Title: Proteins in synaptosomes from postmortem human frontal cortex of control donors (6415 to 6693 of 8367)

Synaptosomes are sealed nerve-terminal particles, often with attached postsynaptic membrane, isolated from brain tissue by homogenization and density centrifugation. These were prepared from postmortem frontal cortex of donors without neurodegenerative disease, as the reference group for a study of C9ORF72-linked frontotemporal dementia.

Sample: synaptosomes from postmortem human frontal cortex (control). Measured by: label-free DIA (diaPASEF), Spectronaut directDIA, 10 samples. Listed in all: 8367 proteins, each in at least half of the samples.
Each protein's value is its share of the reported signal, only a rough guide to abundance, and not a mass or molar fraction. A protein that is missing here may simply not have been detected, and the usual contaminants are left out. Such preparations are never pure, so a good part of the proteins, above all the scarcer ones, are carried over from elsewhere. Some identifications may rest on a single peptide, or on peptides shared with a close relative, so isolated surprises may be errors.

Symbol	Name	Amount (ppm)	Annotated in
CLDN5	Claudin-5	5.4	cell junction and tight junction
PIK3R2	Phosphatidylinositol 3-kinase regulatory subunit beta	5.4	
PPP6R1	Serine/threonine-protein phosphatase 6 regulatory subunit 1	5.4	cytoplasm
RINT1	RAD50-interacting protein 1	5.4	cytoplasm and endoplasmic reticulum
SLC25A32	Solute carrier family 25 member 32	5.4	mitochondrion
CLMN	Calmin	5.4	membrane
PHAX	Phosphorylated adapter RNA export protein	5.4	nucleus and nucleoplasm
STAT2	Signal transducer and activator of transcription 2	5.4	cytoplasm and nucleus
XPC	DNA repair protein complementing XP-C cells	5.4	nucleus and chromosome
DCP2	m7GpppN-mRNA hydrolase	5.4	cytoplasm and p-body
UBE2R2	Ubiquitin-conjugating enzyme E2 R2	5.4	
XK	Endoplasmic reticulum membrane adapter protein XK	5.4	endoplasmic reticulum
RGL2	Ral guanine nucleotide dissociation stimulator-like 2	5.4	
PPP1R8	Nuclear inhibitor of protein phosphatase 1	5.4	nucleus and cytoplasm
NSG1	Neuronal vesicle trafficking-associated protein 1	5.4	membrane and Golgi
ZFAND5	AN1-type zinc finger protein 5	5.4	cytoplasm
LRATD1	Protein LRATD1	5.4	cytoplasm
C2orf49	Ashwin	5.4	nucleus
DENND5A	DENN domain-containing protein 5A	5.4	Golgi
SMIM12	Small integral membrane protein 12	5.4	membrane
C17orf75	Protein Njmu-R1	5.4	Golgi and cytoplasmic vesicle
SOX2	Transcription factor SOX-2	5.4	nucleus and cytoplasm
KIAA1143	Uncharacterized protein KIAA1143	5.4	
SMARCD1	SWI/SNF-related matrix-associated actin-dependent regulator of chromatin subfamily D member 1	5.4	nucleus
AFTPH	Aftiphilin	5.4	cytoplasm and perinuclear region
TSPAN14	Tetraspanin-14	5.4	cell membrane
GATC	Glutamyl-tRNA(Gln) amidotransferase subunit C, mitochondrial	5.4	mitochondrion
CNTNAP3	Contactin-associated protein-like 3	5.4	cell membrane and secreted
CA3	Carbonic anhydrase 3	5.4	cytoplasm
BLTP2	Bridge-like lipid transfer protein family member 2	5.4	cell membrane and endoplasmic reticulum
CXorf38	Uncharacterized protein CXorf38	5.4	
KBTBD6	Kelch repeat and BTB domain-containing protein 6	5.4	cytoplasm and nucleus
CRLF1	Cytokine receptor-like factor 1	5.4	secreted
SCOC	Short coiled-coil protein	5.4	Golgi and cytoplasm
UXT	Protein UXT	5.4	cytoplasm and nucleus
MRTO4	mRNA turnover protein 4 homolog	5.4	nucleus and nucleolus
ECHDC2	Enoyl-CoA hydratase domain-containing protein 2, mitochondrial	5.4	mitochondrion
RHPN2	Rhophilin-2	5.3	cytoplasm and perinuclear region
PLA2G15	Lysosomal phospholipase A and acyltransferase	5.3	lysosome and secreted
ATG12	Ubiquitin-like protein ATG12	5.3	cytoplasm and preautophagosomal structure membrane
RIMOC1	RAB7A-interacting MON1-CCZ1 complex subunit 1	5.3	cytoplasm and cytosol
PUSL1	tRNA pseudouridine synthase-like 1	5.3	
KCNJ11	ATP-sensitive inward rectifier potassium channel 11	5.3	membrane
LUC7L	Putative RNA-binding protein Luc7-like 1	5.3	
SPATS2	Spermatogenesis-associated serine-rich protein 2	5.3	cytoplasm
DOP1B	Protein DOP1B	5.3	early endosome membrane and Golgi
C18orf32	UPF0729 protein C18orf32	5.3	endoplasmic reticulum and lipid droplet
NRSN2	Neurensin-2	5.3	membrane
PLXNB3	Plexin-B3	5.3	cell membrane
BOLA3	BolA-like protein 3	5.3	mitochondrion
PPIG	Peptidyl-prolyl cis-trans isomerase G	5.3	nucleus
NFIB	Nuclear factor 1 B-type	5.3	nucleus
SORCS1	VPS10 domain-containing receptor SorCS1	5.3	membrane
LRRCC1	Leucine-rich repeat and coiled-coil domain-containing protein 1	5.3	cytoplasm and cytoskeleton
AKAP11	A-kinase anchor protein 11	5.3	cytoplasm and cytoskeleton
AS3MT	Arsenite methyltransferase	5.3	cytoplasm and cytosol
CLIP4	CAP-Gly domain-containing linker protein 4	5.3	
MTRF1	Peptide chain release factor 1, mitochondrial	5.3	mitochondrion
GAB1	GRB2-associated-binding protein 1	5.3	
C4B	Complement C4-B	5.3	secreted and synapse
FAM234A	Protein FAM234A	5.3	membrane
C7orf25	UPF0415 protein C7orf25	5.3	
ATXN3	Ataxin-3	5.3	nucleus and lysosome
FEN1	Flap endonuclease 1	5.3	nucleus and nucleolus
ZDHHC3	Palmitoyltransferase ZDHHC3	5.3	Golgi
TBC1D19	TBC1 domain family member 19	5.3	
ALDH1A3	Retinaldehyde dehydrogenase 3	5.3	cytoplasm
ABHD13	Protein ABHD13	5.3	membrane
MCF2L2	Probable guanine nucleotide exchange factor MCF2L2	5.3	
DFFA	DNA fragmentation factor subunit alpha	5.3	cytoplasm
TMEM132E	Transmembrane protein 132E	5.3	membrane
DBR1	Lariat debranching enzyme	5.3	nucleus
LRP1B	Low-density lipoprotein receptor-related protein 1B	5.3	membrane
PAXX	Protein PAXX	5.3	nucleus and chromosome
MTHFS	5-formyltetrahydrofolate cyclo-ligase	5.3	cytoplasm
DAB1	Disabled homolog 1	5.3	cytoplasm
NOLC1	Nucleolar and coiled-body phosphoprotein 1	5.3	nucleus and nucleolus
COG2	Conserved oligomeric Golgi complex subunit 2	5.3	Golgi
MTA1	Metastasis-associated protein MTA1	5.3	nucleus and cytoplasm
EPS8	Epidermal growth factor receptor kinase substrate 8	5.3	cytoplasm and cell cortex
UPRT	Uracil phosphoribosyltransferase homolog	5.3	cytoplasm and nucleus
ANAPC4	Anaphase-promoting complex subunit 4	5.2	nucleus
NUDT6	Nucleoside diphosphate-linked moiety X motif 6	5.2	cytoplasm and nucleus
YTHDC2	3'-5' RNA helicase YTHDC2	5.2	cytoplasm and perinuclear region
PJA2	E3 ubiquitin-protein ligase Praja-2	5.2	cytoplasm and cell membrane
TCEAL5	Transcription elongation factor A protein-like 5	5.2	nucleus
C2orf88	Small membrane A-kinase anchor protein	5.2	cell membrane
KCNMB4	Calcium-activated potassium channel subunit beta-4	5.2	membrane
DUSP12	Dual specificity protein phosphatase 12	5.2	nucleus and cytoplasm
NECTIN3	Nectin-3	5.2	cell membrane and postsynaptic cell membrane
IGHV5-51	Immunoglobulin heavy variable 5-51	5.2	secreted and cell membrane
ADSL	Adenylosuccinate lyase	5.2	
IGHA2	Immunoglobulin heavy constant alpha 2	5.2	secreted and cell membrane
CDK4	Cyclin-dependent kinase 4	5.2	cytoplasm and nucleus
TUBGCP4	Gamma-tubulin complex component 4	5.2	cytoplasm and cytoskeleton
CHSY3	Chondroitin sulfate synthase 3	5.2	Golgi
MATK	Megakaryocyte-associated tyrosine-protein kinase	5.2	cytoplasm and membrane
IL1RAPL1	Interleukin-1 receptor accessory protein-like 1	5.2	cell membrane and cytoplasm
PKIA	cAMP-dependent protein kinase inhibitor alpha	5.2	
NUP85	Nuclear pore complex protein Nup85	5.2	nucleus and nuclear pore complex
TIMM8B	Mitochondrial import inner membrane translocase subunit Tim8 B	5.2	mitochondrion
PEX6	Peroxisomal ATPase PEX6	5.2	cytoplasm and cytosol
NOP56	Nucleolar protein 56	5.2	nucleus and nucleolus
MTR	Methionine synthase	5.2	cytoplasm
PTAR1	Protein prenyltransferase alpha subunit repeat-containing protein 1	5.2	
DNAJB9	DnaJ homolog subfamily B member 9	5.2	endoplasmic reticulum
DVL1	Segment polarity protein dishevelled homolog DVL-1	5.2	cell membrane and cytoplasm
AEBP1	Adipocyte enhancer-binding protein 1	5.2	secreted and cytoplasm
CYP4V2	Cytochrome P450 4V2	5.2	endoplasmic reticulum
SIN3A	Paired amphipathic helix protein Sin3a	5.2	nucleus and nucleolus
CFAP298	Cilia- and flagella-associated protein 298	5.2	cytoplasm and cytoskeleton
GCHFR	GTP cyclohydrolase 1 feedback regulatory protein	5.2	nucleus and cytoplasm
TEFM	Transcription elongation factor, mitochondrial	5.2	mitochondrion
XKR6	XK-related protein 6	5.2	cell membrane
ANKRD35	Ankyrin repeat domain-containing protein 35	5.2	
FBL	rRNA 2'-O-methyltransferase fibrillarin	5.2	nucleus and nucleolus
DDX46	Probable ATP-dependent RNA helicase DDX46	5.2	nucleus and cajal body
HERC2	E3 ubiquitin-protein ligase HERC2	5.2	cytoplasm and cytoskeleton
RABEPK	Rab9 effector protein with kelch motifs	5.1	cytoplasm and endosome membrane
KCTD6	BTB/POZ domain-containing protein KCTD6	5.1	cytoplasm and myofibril
NLE1	Notchless protein homolog 1	5.1	nucleus and nucleolus
RBM10	RNA-binding protein 10	5.1	nucleus
KCTD1	BTB/POZ domain-containing protein KCTD1	5.1	nucleus
PIGX	GPI alpha-1,4-mannosyltransferase I, stabilizing subunit	5.1	endoplasmic reticulum
MAP3K12	Mitogen-activated protein kinase kinase kinase 12	5.1	cytoplasm and cell membrane
TGFB2	Transforming growth factor beta-2 proprotein	5.1	secreted and extracellular space
STK16	Serine/threonine-protein kinase 16	5.1	cytoplasm and perinuclear region
SMU1	WD40 repeat-containing protein SMU1	5.1	cytoplasm and nucleus
ABHD5	1-acylglycerol-3-phosphate O-acyltransferase ABHD5	5.1	cytoplasm and lipid droplet
NHEJ1	Non-homologous end-joining factor 1	5.1	nucleus and chromosome
ITIH1	Inter-alpha-trypsin inhibitor heavy chain H1	5.1	secreted
ADCY8	Adenylate cyclase type 8	5.1	cell membrane and basolateral cell membrane
CWC27	Spliceosome-associated protein CWC27 homolog	5.1	nucleus
TMT1B	Thiol S-methyltransferase TMT1B	5.1	endoplasmic reticulum and lipid droplet
STX4	Syntaxin-4	5.1	cell membrane and cell projection
RIC8B	Chaperone Ric-8B	5.1	cytoplasm and cell cortex
TLNRD1	Talin rod domain-containing protein 1	5.1	
KIF13B	Kinesin-like protein KIF13B	5.1	cytoplasm and cytoskeleton
RUBCN	Run domain Beclin-1-interacting and cysteine-rich domain-containing protein	5.1	late endosome and lysosome
DIPK2A	Divergent protein kinase domain 2A	5.1	cytoplasmic vesicle and copi-coated vesicle
DKC1	H/ACA ribonucleoprotein complex subunit DKC1	5.1	nucleus and nucleolus
TSC22D3	TSC22 domain family protein 3	5.1	cytoplasm and nucleus
ZMAT2	Zinc finger matrin-type protein 2	5.1	nucleus
ELOVL1	Very long chain fatty acid elongase 1	5.1	endoplasmic reticulum
SASH1	SAM and SH3 domain-containing protein 1	5.1	cytoplasm
STARD3	StAR-related lipid transfer protein 3	5.1	late endosome membrane
RSPRY1	RING finger and SPRY domain-containing protein 1	5.1	secreted
COL6A2	Collagen alpha-2(VI) chain	5.1	secreted and extracellular space
FRK	Tyrosine-protein kinase FRK	5.1	cytoplasm and nucleus
SRSF12	Serine/arginine-rich splicing factor 12	5.1	nucleus
NBN	Nibrin	5.1	nucleus and chromosome
SGCB	Beta-sarcoglycan	5.1	cell membrane and sarcolemma
NIBAN2	Protein Niban 2	5.1	cytoplasm and cytosol
NUP43	Nucleoporin Nup43	5.1	chromosome and centromere
ELOVL5	Very long chain fatty acid elongase 5	5.1	endoplasmic reticulum and cell projection
USP39	Ubiquitin carboxyl-terminal hydrolase 39	5.1	nucleus
BMPR1A	Bone morphogenetic protein receptor type-1A	5.1	cell membrane and cell surface
SLC39A3	Zinc transporter ZIP3	5.1	cell membrane and apical cell membrane
PYGL	Glycogen phosphorylase, liver form	5.1	cytoplasm and cytosol
SRXN1	Sulfiredoxin-1	5.1	cytoplasm
YPEL5	Protein yippee-like 5	5.1	nucleus and cytoplasm
POLB	DNA polymerase beta	5.1	nucleus and cytoplasm
ZNF704	Zinc finger protein 704	5	nucleus
RHCE	Blood group Rh(CE) polypeptide	5	membrane
PAAF1	Proteasomal ATPase-associated factor 1	5	
RNF14	E3 ubiquitin-protein ligase RNF14	5	cytoplasm and nucleus
EPHB4	Ephrin type-B receptor 4	5	cell membrane
DENND2B	DENN domain-containing protein 2B	5	cytoplasm and cell cortex
STBD1	Starch-binding domain-containing protein 1	5	preautophagosomal structure membrane and endoplasmic reticulum
SLITRK3	SLIT and NTRK-like protein 3	5	membrane
COG1	Conserved oligomeric Golgi complex subunit 1	5	Golgi
ATP11A	Phospholipid-transporting ATPase IH	5	cell membrane and early endosome
TP53BP2	Apoptosis-stimulating of p53 protein 2	5	cytoplasm and perinuclear region
PUDP	Pseudouridine-5'-phosphatase	5	
COL1A1	Collagen alpha-1(I) chain	5	secreted and extracellular space
FRMD3	FERM domain-containing protein 3	5	membrane
SIPA1L3	Signal-induced proliferation-associated 1-like protein 3	5	apical cell membrane
DTD2	D-aminoacyl-tRNA deacylase 2	5	cytoplasm
CENPV	Centromere protein V	5	chromosome and centromere
HCFC2	Host cell factor 2	5	cytoplasm and nucleus
CSTF2T	Cleavage stimulation factor subunit 2 tau variant	5	nucleus
RC3H2	Roquin-2	5	cytoplasm and p-body
CCAR1	Cell division cycle and apoptosis regulator protein 1	5	cytoplasm and perinuclear region
DCAF11	DDB1- and CUL4-associated factor 11	5	
PEX12	Peroxisome assembly protein 12	5	peroxisome
RAD50	DNA repair protein RAD50	5	nucleus and chromosome
PIGG	GPI ethanolamine phosphate transferase 2, catalytic subunit	5	endoplasmic reticulum
FCGBP	IgGFc-binding protein	5	secreted
MRS2	Magnesium transporter MRS2 homolog, mitochondrial	5	mitochondrion
RASAL3	RAS protein activator like-3	5	cytoplasm and cell cortex
NLGN1	Neuroligin-1	5	cell membrane and postsynaptic density
TBL1XR1	F-box-like/WD repeat-containing protein TBL1XR1	5	nucleus
CCP110	Centriolar coiled-coil protein of 110 kDa	5	cytoplasm and cytoskeleton
CGNL1	Cingulin-like protein 1	5	cell junction and tight junction
COL14A1	Collagen alpha-1(XIV) chain	5	secreted and extracellular space
ELP6	Elongator complex protein 6	5	cytoplasm and nucleus
NACC2/NACC1	Nucleus accumbens-associated protein 2	5	nucleus
YBEY	Endoribonuclease YbeY	5	nucleus
AP4S1	AP-4 complex subunit sigma-1	4.9	Golgi
ANAPC10	Anaphase-promoting complex subunit 10	4.9	
MTRFR	Mitochondrial translation release factor in rescue	4.9	mitochondrion
RNFT2	E3 ubiquitin-protein ligase RNFT2	4.9	membrane
NOP16	Nucleolar protein 16	4.9	nucleus and nucleolus
TTC39B	Tetratricopeptide repeat protein 39B	4.9	
ZFYVE27	Protrudin	4.9	recycling endosome membrane and endoplasmic reticulum
STAT6	Signal transducer and activator of transcription 6	4.9	cytoplasm and nucleus
KLHL3	Kelch-like protein 3	4.9	cytoplasm and cytosol
SLC49A4	Solute carrier family 49 member 4	4.9	lysosome
HEXD	Hexosaminidase D	4.9	cytoplasm and nucleus
PALM3	Paralemmin-3	4.9	cytoplasm and cell membrane
CD40	Tumor necrosis factor receptor superfamily member 5	4.9	cell membrane and secreted
DOCK11	Dedicator of cytokinesis protein 11	4.9	
AK6	Adenylate kinase isoenzyme 6	4.9	cytoplasm and nucleus
PRMT2	Protein arginine N-methyltransferase 2	4.9	cytoplasm and nucleus
PSEN2	Presenilin-2	4.9	endoplasmic reticulum and Golgi
GRTP1	Growth hormone-regulated TBC protein 1	4.9	
MRM1	rRNA methyltransferase 1, mitochondrial	4.9	mitochondrion
TRIT1	tRNA dimethylallyltransferase	4.9	mitochondrion and cytoplasm
RPS6KA5	Ribosomal protein S6 kinase alpha-5	4.9	nucleus and cytoplasm
MYBPC3	Myosin-binding protein C, cardiac-type	4.9	
SLC27A2	Long-chain fatty acid transport protein 2	4.9	endoplasmic reticulum and peroxisome
NLK	Serine/threonine-protein kinase NLK	4.9	nucleus and cytoplasm
ECHDC3	Enoyl-CoA hydratase domain-containing protein 3, mitochondrial	4.9	mitochondrion
SEMA6A	Semaphorin-6A	4.9	cell membrane
IGHV4-4	Immunoglobulin heavy variable 4-4	4.9	secreted and cell membrane
JCHAIN	Immunoglobulin J chain	4.9	secreted
DCUN1D4	DCN1-like protein 4	4.9	nucleus
CREBBP	CREB-binding protein	4.9	cytoplasm and nucleus
BPIFB1	BPI fold-containing family B member 1	4.9	secreted
APLNR	Apelin receptor	4.9	cell membrane
TRRAP	Transformation/transcription domain-associated protein	4.9	nucleus
ADAMTSL2	ADAMTS-like protein 2	4.9	secreted
NUP133	Nuclear pore complex protein Nup133	4.9	nucleus and nuclear pore complex
MPZL1	Myelin protein zero-like protein 1	4.9	membrane
POF1B	Protein POF1B	4.9	cell junction and tight junction
TCF20	Transcription factor 20	4.9	nucleus
IFITM1	Interferon-induced transmembrane protein 1	4.9	cell membrane and lysosome
PARP10	Protein mono-ADP-ribosyltransferase PARP10	4.9	nucleus and nucleolus
PCM1	Pericentriolar material 1 protein	4.9	cytoplasm and cytoskeleton
RNF157	E3 ubiquitin ligase RNF157	4.9	cytoplasm
ASIC2	Acid-sensing ion channel 2	4.9	cell membrane
ISG15	Ubiquitin-like protein ISG15	4.9	cytoplasm and secreted
PDE4DIP	Myomegalin	4.9	Golgi and cytoplasm
TRIM4	E3 ubiquitin-protein ligase TRIM4	4.9	cytoplasm
ALOX5	Polyunsaturated fatty acid 5-lipoxygenase	4.9	cytoplasm and nucleus
CPEB4	Cytoplasmic polyadenylation element-binding protein 4	4.9	cytoplasm and cell projection
URI1	Unconventional prefoldin RPB5 interactor 1	4.8	nucleus and cytoplasm
LSM1	U6 snRNA-associated Sm-like protein LSm1	4.8	cytoplasm and p-body
TMEM123	Porimin	4.8	membrane
PRPF38B	Pre-mRNA-splicing factor 38B	4.8	nucleus
NKD2	Protein naked cuticle homolog 2	4.8	cell membrane and cytoplasm
GOLGB1	Golgin subfamily B member 1	4.8	Golgi
ASCC3	Activating signal cointegrator 1 complex subunit 3	4.8	nucleus and cytoplasm
TIRAP	Toll/interleukin-1 receptor domain-containing adapter protein	4.8	cytoplasm and cell membrane
VXN	Vexin	4.8	cell membrane and nucleus
BBS7	BBSome complex member BBS7	4.8	cell projection and cilium membrane
YAF2	YY1-associated factor 2	4.8	nucleus
ZNF136	Zinc finger protein 136	4.8	nucleus
CDH8	Cadherin-8	4.8	cell membrane
MAP3K20	Mitogen-activated protein kinase kinase kinase 20	4.8	cytoplasm and nucleus
RNF34	E3 ubiquitin-protein ligase RNF34	4.8	cell membrane and endomembrane system
CTU2	Cytoplasmic tRNA 2-thiolation protein 2	4.8	cytoplasm
ZNF512B	Zinc finger protein 512B	4.8	nucleus
YTHDF1	YTH domain-containing family protein 1	4.8	cytoplasm and p-body
NCBP3	Nuclear cap-binding protein subunit 3	4.8	nucleus and cytoplasm
TRMT5	tRNA (guanine(37)-N(1))-methyltransferase	4.8	mitochondrion and nucleus
GPR180	Integral membrane protein GPR180	4.8	membrane
CCDC149	Coiled-coil domain-containing protein 149	4.8	
IGSF3	Immunoglobulin superfamily member 3	4.8	membrane
INSIG2	Insulin-induced gene 2 protein	4.8	endoplasmic reticulum
NCCRP1	F-box only protein 50	4.8	cytoplasm
SZRD1	SUZ RNA-binding domain-containing	4.8	
CD37	Leukocyte antigen CD37	4.8	cell membrane
CRADD	Death domain-containing protein CRADD	4.8	cytoplasm and nucleus
ARAP2	Arf-GAP with Rho-GAP domain, ANK repeat and PH domain-containing protein 2	4.8	cytoplasm
NSUN5	28S rRNA (cytosine-C(5))-methyltransferase	4.8	nucleus and nucleolus
GNPNAT1	Glucosamine 6-phosphate N-acetyltransferase	4.8	Golgi and endosome membrane
IFT122	Intraflagellar transport protein 122 homolog	4.8	cell projection and cilium
RCBTB1	RCC1 and BTB domain-containing protein 1	4.8	nucleus